# Tim-3 (HAVCR2) interactome in primary mouse CD4+ T cells after 30 s of pervanadate

Tim-3 carrying an endogenous One-Strep tag was affinity-purified from expanded mouse CD4+ effector T cells and compared with identical purifications from untagged wild-type cells. Both were treated with pervanadate for 30 seconds before lysis. Pervanadate blocks protein tyrosine phosphatases, so tyrosines across the cell become heavily phosphorylated, including those in the Tim-3 cytoplasmic tail, which lacks a classical inhibitory motif.

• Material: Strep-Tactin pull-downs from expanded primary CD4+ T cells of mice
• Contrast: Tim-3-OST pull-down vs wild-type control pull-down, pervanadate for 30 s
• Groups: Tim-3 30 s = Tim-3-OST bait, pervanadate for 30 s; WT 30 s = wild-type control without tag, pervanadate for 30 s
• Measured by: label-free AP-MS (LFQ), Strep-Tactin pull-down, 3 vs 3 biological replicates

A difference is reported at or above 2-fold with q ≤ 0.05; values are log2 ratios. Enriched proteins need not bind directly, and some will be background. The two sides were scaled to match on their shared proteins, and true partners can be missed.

Of 950 proteins tested, 9 were enriched.

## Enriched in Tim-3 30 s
• Havcr2 – Hepatitis A virus cellular receptor 2 homolog [Q8VIM0]; +10.4, 3/3 agree
• Ipo5 – Importin-5 [Q8BKC5]; +4.2, 3/3 agree

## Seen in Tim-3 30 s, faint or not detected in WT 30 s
• Cbl – E3 ubiquitin-protein ligase CBL [P22682]; 3/3 replicates
• Ubash3a – Ubiquitin-associated and SH3 domain-containing protein A [Q3V3E1]; 3/3 replicates
• Cd84 – SLAM family member 5 [Q18PI6]; 3/3 replicates
• Eif4g2 – Eukaryotic translation initiation factor 4 gamma 2 [Q62448]; 3/3 replicates
• Iigp1 – Interferon-inducible GTPase 1 [Q9QZ85]; 3/3 replicates
• Hat1 – Histone acetyltransferase type B catalytic subunit [Q8BY71]; 3/3 replicates
• Raver1 – Ribonucleoprotein PTB-binding 1 [Q9CW46]; 3/3 replicates

Among the proteins co-purifying with Tim-3 are the E3 ubiquitin ligase CBL and the phosphatase-like adaptor UBASH3A (STS-2), both negative regulators of T-cell receptor signalling, together with the RNA-binding protein RAVER1. Several others, such as importin-5 and translation factor EIF4G2, have no obvious signalling role and may be weaker or less specific binders.